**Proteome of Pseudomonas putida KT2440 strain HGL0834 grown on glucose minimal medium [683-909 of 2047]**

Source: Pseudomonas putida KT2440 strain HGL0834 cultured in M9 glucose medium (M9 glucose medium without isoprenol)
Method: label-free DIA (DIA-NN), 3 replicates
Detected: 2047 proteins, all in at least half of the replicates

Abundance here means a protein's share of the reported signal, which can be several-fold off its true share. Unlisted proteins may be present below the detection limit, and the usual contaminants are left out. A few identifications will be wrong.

| rank | symbol | protein name | share (%) |
| --- | --- | --- | --- |
| 683 | ycgB | Type IV piliation protein | 0.029 |
| 684 | braF |  | 0.029 |
| 685 | astE | Succinylglutamate desuccinylase | 0.029 |
| 686 | slyB | Outer membrane lipoprotein | 0.029 |
| 687 | mupP | N-acetylmuramic acid 6-phosphate phosphatase | 0.029 |
| 688 | spuB | Glutamylpolyamine synthetase | 0.029 |
| 689 | gltR-II | DNA-binding response regulator | 0.029 |
| 690 | gloA | Lactoylglutathione lyase | 0.029 |
| 691 | PP_1663 | Dehydrogenase | 0.029 |
| 692 | PP_4570 | Aspartyl/asparaginy/proline hydroxylase domain-containing protein | 0.028 |
| 693 | mucB | Sigma factor AlgU regulatory protein MucB | 0.028 |
| 694 | tgt | Queuine tRNA-ribosyltransferase | 0.028 |
| 695 | PP_2238 | Metallopeptidase | 0.028 |
| 696 | dnaA | Chromosomal replication initiator protein DnaA | 0.028 |
| 697 | parB | Probable chromosome-partitioning protein ParB | 0.028 |
| 698 | atpE | ATP synthase subunit c | 0.028 |
| 699 | regA | Photosynthetic apparatus regulatory protein RegA | 0.028 |
| 700 | glmS | Glutamine--fructose-6-phosphate aminotransferase [isomerizing] | 0.028 |
| 701 | PP_4100 | Transcriptional regulator, Cro/CI family | 0.028 |
| 702 | rhdA | Sulfurtransferase | 0.028 |
| 703 | tsaE | tRNA threonylcarbamoyladenosine biosynthesis protein TsaE | 0.028 |
| 704 | cstA |  | 0.028 |
| 705 | PP_5267 | Cytochrome c5 | 0.028 |
| 706 | PP_0591 | Adenine deaminase | 0.028 |
| 707 | eco | Ecotin | 0.028 |
| 708 | PP_0183 | Glutathione S-transferase | 0.028 |
| 709 | gtsB | Mannose/glucose ABC transporter, permease protein | 0.028 |
| 710 | PP_0858 | Methionine/glutamine aminotransferase | 0.028 |
| 711 | PP_2355 | Response regulator receiver protein | 0.027 |
| 712 | PP_3680 | OLD protein-like TOPRIM domain-containing protein | 0.027 |
| 713 | PP_1518 | DUF4197 domain-containing protein | 0.027 |
| 714 | PP_0412 | Polyamine ABC transporter, periplasmic polyamine-binding protein | 0.027 |
| 715 | zinU | P-loop guanosine triphosphatase-dependent zinc chaperone | 0.027 |
| 716 | xpt | Xanthine phosphoribosyltransferase | 0.027 |
| 717 | PP_4969 | DUF1090 domain-containing protein | 0.027 |
| 718 | kdsC | 3-deoxy-D-manno-octulosonate 8-phosphate phosphatase KdsC | 0.027 |
| 719 | PP_1309 | Z-ring associated protein G | 0.027 |
| 720 | yfgD | Arsenate reductase | 0.027 |
| 721 | PP_4881 | Iron ABC transporter, periplasmic iron-binding protein | 0.027 |
| 722 | PP_3622 | Isoquinoline 1-oxidoreductase, beta subunit | 0.027 |
| 723 | PP_1720 | Alcohol dehydrogenase, zinc-containing | 0.027 |
| 724 | glgB | 1,4-alpha-glucan branching enzyme GlgB | 0.027 |
| 725 | alaA | Glutamate-pyruvate aminotransferase AlaA | 0.027 |
| 726 | mscL | Large-conductance mechanosensitive channel | 0.026 |
| 727 | PP_1845 | Enoyl-CoA hydratase/isomerase family protein | 0.026 |
| 728 | PP_2129 | MOSC domain-containing protein | 0.026 |
| 729 | pyrD | Dihydroorotate dehydrogenase (quinone) | 0.026 |
| 730 | PP_1842 | Glutamine amidotransferase, class I | 0.026 |
| 731 | PP_2132 | Universal stress protein | 0.026 |
| 732 | PP_3107 | DUF1795 domain-containing protein | 0.026 |
| 733 | PP_1113 | cysteine synthase | 0.026 |
| 734 | dctD-II | C4-dicarboxylate transport transcriptional regulatory protein | 0.026 |
| 735 | ygiF | Thiamine triphosphatase | 0.026 |
| 736 | rsfS | Ribosomal silencing factor RsfS | 0.026 |
| 737 | algQ | Transcriptional regulatory protein AlgQ | 0.026 |
| 738 | elbB | Glyoxalase | 0.026 |
| 739 | kdsD | Arabinose 5-phosphate isomerase | 0.026 |
| 740 | plpB | NLPA lipoprotein | 0.025 |
| 741 | moaC | Cyclic pyranopterin monophosphate synthase | 0.025 |
| 742 | hrpA | RNA helicase | 0.025 |
| 743 | PP_1322 | Lipoprotein | 0.025 |
| 744 | rbfA | Ribosome-binding factor A | 0.025 |
| 745 | PP_5304 | Lipoprotein | 0.025 |
| 746 | PP_4393 | Chemotaxis protein | 0.025 |
| 747 | fleN |  | 0.025 |
| 748 | PP_2189 | DUF883 domain-containing protein | 0.025 |
| 749 | fadB | Fatty acid oxidation complex subunit alpha | 0.025 |
| 750 | PP_2442 | UPF0502 protein PP_2442 | 0.025 |
| 751 | PP_4931 | FAD dependent oxidoreductase domain-containing protein | 0.025 |
| 752 | petB | Cytochrome b | 0.025 |
| 753 | PP_1352 | Nucleotide-binding protein PP_1352 | 0.025 |
| 754 | cyoB | Cytochrome bo(3) ubiquinol oxidase subunit 1 | 0.025 |
| 755 | pyrE | Orotate phosphoribosyltransferase | 0.025 |
| 756 | PP_2947 | Transcriptional regulator MvaT, P16 subunit | 0.025 |
| 757 | PP_4362 | HPt domain-containing protein | 0.024 |
| 758 | PP_2932 | Amidase family protein | 0.024 |
| 759 | lipA | Lipoyl synthase | 0.024 |
| 760 | PP_4151 | Excisionase domain protein | 0.024 |
| 761 | PP_5365 | Fatty acid methyltransferase | 0.024 |
| 762 | PP_5008 | Poly granule-associated protein | 0.024 |
| 763 | PP_2380 | Transporter | 0.024 |
| 764 | iscU | Iron-sulfur cluster assembly scaffold protein IscU | 0.024 |
| 765 | ispH | 4-hydroxy-3-methylbut-2-enyl diphosphate reductase | 0.024 |
| 766 | purK | N5-carboxyaminoimidazole ribonucleotide synthase | 0.024 |
| 767 | allE | S-ureidoglycine aminohydrolase | 0.024 |
| 768 | PP_3431 | ThiJ/PfpI family protein | 0.024 |
| 769 | ydiJ | D-2-hydroxyglutarate dehydrogenase | 0.024 |
| 770 | mreC | Cell shape-determining protein MreC | 0.024 |
| 771 | PP_3768 | Shikimate 5-dehydrogenase | 0.024 |
| 772 | ycaC-I | Hydrolase | 0.024 |
| 773 | ghrB | 2-ketoaldonate reductase / hydroxypyruvate/glyoxylate reductase | 0.023 |
| 774 | cheY | Response regulator for chemotactic signal transduction | 0.023 |
| 775 | PP_0370 | 3-methylmercaptopropionyl-CoA dehydrogenase | 0.023 |
| 776 | prfC | Peptide chain release factor 3 | 0.023 |
| 777 | PP_3232 | Acetyltransferase, GNAT family | 0.023 |
| 778 | mrp | Iron-sulfur cluster carrier protein | 0.023 |
| 779 | infA | Translation initiation factor IF-1 | 0.023 |
| 780 | anr |  | 0.023 |
| 781 | spuC-II | Polyamine:pyruvate transaminase | 0.023 |
| 782 | yiaD | OmpA/MotB domain-containing protein | 0.023 |
| 783 | fruB | phosphoenolpyruvate--protein phosphotransferase | 0.023 |
| 784 | ybeZ | PhoH-like protein | 0.023 |
| 785 | yciK | Oxidoreductase | 0.023 |
| 786 | PP_3128 | non-specific protein-tyrosine kinase | 0.023 |
| 787 | tesB | Acyl-CoA thioesterase 2 | 0.023 |
| 788 | cysP |  | 0.023 |
| 789 | PP_1908 | Peptidase | 0.022 |
| 790 | pedE | Quinoprotein alcohol dehydrogenase PedE | 0.022 |
| 791 | cadA-II | P-type Cu(+) transporter | 0.022 |
| 792 | PP_1111 | Synthetase | 0.022 |
| 793 | treY | Maltooligosyl trehalose synthase | 0.022 |
| 794 | sdhC | Succinate dehydrogenase cytochrome b556 subunit | 0.022 |
| 795 | ppiA | Peptidyl-prolyl cis-trans isomerase | 0.022 |
| 796 | quiP | Acyl-homoserine lactone acylase QuiP | 0.022 |
| 797 | aroC | Chorismate synthase | 0.022 |
| 798 | ltaE | L-threonine aldolase | 0.022 |
| 799 | PP_2370 | DUF934 domain-containing protein | 0.022 |
| 800 | pprA |  | 0.022 |
| 801 | PP_2361 | Chaperone protein | 0.022 |
| 802 | PP_2233 | Hydrolase, isochorismatase family | 0.022 |
| 803 | folP | Dihydropteroate synthase | 0.022 |
| 804 | cspD | Cold shock-like protein CspD | 0.022 |
| 805 | nagZ | Beta-hexosaminidase | 0.022 |
| 806 | hisH | Imidazole glycerol phosphate synthase subunit HisH | 0.022 |
| 807 | PP_4802 | UPF0250 protein PP_4802 | 0.022 |
| 808 | pcnB | Poly(A) polymerase I | 0.022 |
| 809 | glpE | Thiosulfate sulfurtransferase GlpE | 0.022 |
| 810 | fliS | Flagellar secretion chaperone FliS | 0.021 |
| 811 | PP_3547 | 2,3-dihydroxy-2,3-dihydro-p-cumate dehydrogenase | 0.021 |
| 812 | PP_4983 | Tryptophan 2-monooxygenase | 0.021 |
| 813 | PP_3706 | ATP-grasp fold RimK-type domain-containing protein | 0.021 |
| 814 | nadB | L-aspartate oxidase | 0.021 |
| 815 | ssb | Single-stranded DNA-binding protein | 0.021 |
| 816 | astB | N-succinylarginine dihydrolase | 0.021 |
| 817 | yegQ | Peptidase | 0.021 |
| 818 | gcvH2 | Glycine cleavage system H protein 2 | 0.021 |
| 819 | PP_5324 | Response regulator | 0.021 |
| 820 | thiO | Glycine oxidase | 0.021 |
| 821 | aruG |  | 0.021 |
| 822 | PP_5295 | YicC family protein | 0.021 |
| 823 | pyrF | Orotidine 5'-phosphate decarboxylase | 0.021 |
| 824 | PP_5292 | Catabolite repression control protein | 0.021 |
| 825 | spuI | Glutamylpolyamine synthetase | 0.021 |
| 826 | PP_4198 | OmpA family protein | 0.021 |
| 827 | kdsB | 3-deoxy-manno-octulosonate cytidylyltransferase | 0.021 |
| 828 | corC | Magnesium and cobalt efflux protein CorC | 0.021 |
| 829 | sdhD | Succinate dehydrogenase hydrophobic membrane anchor subunit | 0.02 |
| 830 | PP_1060 | Glutamate synthase, large subunit | 0.02 |
| 831 | mmsB | 3-hydroxyisobutyrate dehydrogenase | 0.02 |
| 832 | PP_4283 | Transcriptional regulator, GntR family | 0.02 |
| 833 | pcaB | 3-carboxy-cis,cis-muconate cycloisomerase | 0.02 |
| 834 | PP_4104 | Glutathione S-transferase family protein | 0.02 |
| 835 | hupA | DNA-binding protein HU-alpha | 0.02 |
| 836 | argA | Amino-acid acetyltransferase | 0.02 |
| 837 | PP_1826 | Hydrolase, isochorismatase family | 0.02 |
| 838 | coaBC |  | 0.02 |
| 839 | PP_0120 | High-affinity zinc uptake system protein ZnuA | 0.02 |
| 840 | fpr-II | ferredoxin--NADP(+) reductase | 0.02 |
| 841 | mmsA-II | methylmalonate-semialdehyde dehydrogenase (CoA acylating) | 0.02 |
| 842 | PP_5311 | Signal transduction protein | 0.02 |
| 843 | hisB | Imidazoleglycerol-phosphate dehydratase | 0.02 |
| 844 | PP_4552 | MaoC-like domain-containing protein | 0.02 |
| 845 | fruR |  | 0.02 |
| 846 | aotP | Arginine/ornithine transport ATP-binding protein AotP | 0.02 |
| 847 | aroH | Phospho-2-dehydro-3-deoxyheptonate aldolase | 0.02 |
| 848 | PP_3186 | Aminopyrimidine aminohydrolase | 0.02 |
| 849 | yejA | Microcin C transporter-periplasmic binding protein | 0.02 |
| 850 | astD | N-succinylglutamate 5-semialdehyde dehydrogenase | 0.02 |
| 851 | PP_5201 | UPF0149 protein PP_5201 | 0.02 |
| 852 | PP_3924 | SCP2 domain-containing protein | 0.02 |
| 853 | PP_4017 | JmjC domain-containing protein | 0.02 |
| 854 | hemE | Uroporphyrinogen decarboxylase | 0.02 |
| 855 | PP_0658 | Homocysteine S-methyltransferase family protein | 0.019 |
| 856 | minE | Cell division topological specificity factor | 0.019 |
| 857 | pcaD | 3-oxoadipate enol-lactonase 2 | 0.019 |
| 858 | mcpS | Methyl-accepting chemotaxis protein McpS | 0.019 |
| 859 | PP_4950 | Metalloprotease TldD/E C-terminal domain-containing protein | 0.019 |
| 860 | rpoE | RNA polymerase sigma factor | 0.019 |
| 861 | PP_3779 | Transcriptional regulator, LysR family | 0.019 |
| 862 | lepB | Signal peptidase I | 0.019 |
| 863 | oprG | Outer membrane protein OprG | 0.019 |
| 864 | paxB | Toxin secretion ATP-binding protein | 0.019 |
| 865 | PP_3765 | H-NS family protein MvaT | 0.019 |
| 866 | gacA |  | 0.019 |
| 867 | PP_0173 | Transcriptional factor-related protein | 0.019 |
| 868 | PP_4515 | Transcriptional regulator, MarR family | 0.019 |
| 869 | nusB | Transcription antitermination protein NusB | 0.019 |
| 870 | mvaB | hydroxymethylglutaryl-CoA lyase | 0.019 |
| 871 | PP_0584 | Methyl-accepting chemotaxis transducer | 0.019 |
| 872 | uvrD | DNA helicase II | 0.019 |
| 873 | rmlD |  | 0.019 |
| 874 | mrcA | Penicillin-binding protein 1A | 0.019 |
| 875 | dxs | 1-deoxy-D-xylulose-5-phosphate synthase | 0.019 |
| 876 | benA | Benzoate 1,2-dioxygenase subunit alpha | 0.019 |
| 877 | rsmG | Ribosomal RNA small subunit methyltransferase G | 0.019 |
| 878 | PP_2161 | Chromosome partitioning protein ParA | 0.019 |
| 879 | ubiD | 3-octaprenyl-4-hydroxybenzoate carboxy-lyase | 0.019 |
| 880 | lldD | L-lactate dehydrogenase | 0.018 |
| 881 | PP_3415 | Transcriptional regulator, LacI family | 0.018 |
| 882 | cheB1 | Protein-glutamate methylesterase/protein-glutamine glutaminase of group 1 operon | 0.018 |
| 883 | stcD | N-methylproline demethylase | 0.018 |
| 884 | dnaX | DNA polymerase III subunit gamma/tau | 0.018 |
| 885 | PP_2827 | Alcohol dehydrogenase, zinc-containing | 0.018 |
| 886 | betT-III | Choline/carnitine/betaine transporter BetTC | 0.018 |
| 887 | frmC | S-formylglutathione hydrolase | 0.018 |
| 888 | fdoH | Formate dehydrogenase iron-sulfur subunit | 0.018 |
| 889 | sctS | Sulfur compound ABC transporter-permease subunit | 0.018 |
| 890 | cysA | Sulfate/thiosulfate import ATP-binding protein CysA | 0.018 |
| 891 | nudC | NAD-capped RNA hydrolase NudC | 0.018 |
| 892 | PP_4364 | Anti-sigma F factor antagonist | 0.018 |
| 893 | PP_2170 | chorismate mutase | 0.018 |
| 894 | nudE | ADP-sugar pyrophosphorylase | 0.018 |
| 895 | omlA |  | 0.018 |
| 896 | pyrR | Pyrimidine operon regulatory protein/uracil phosphoribosyltransferase | 0.018 |
| 897 | ttgC | Probable efflux pump outer membrane protein TtgC | 0.018 |
| 898 | PP_2536 | Glutathione S-transferase family protein | 0.018 |
| 899 | PP_1878 | Uncharacterized protein | 0.018 |
| 900 | lptA | Lipopolysaccharide export system protein LptA | 0.018 |
| 901 | opdP | Glycine-glutamate dipeptide porin | 0.018 |
| 902 | era | GTPase Era | 0.017 |
| 903 | nudF | ADP-ribose pyrophosphatase | 0.017 |
| 904 | rpmI | Large ribosomal subunit protein bL35 | 0.017 |
| 905 | mnmG | tRNA uridine 5-carboxymethylaminomethyl modification enzyme MnmG | 0.017 |
| 906 | aldA | Aldehyde dehydrogenase | 0.017 |
| 907 | bioA | Adenosylmethionine-8-amino-7-oxononanoate aminotransferase | 0.017 |
| 908 | ftsE | Cell division ATP-binding protein FtsE | 0.017 |
| 909 | PP_1792 | Glycosyl transferase, group 2 family protein | 0.017 |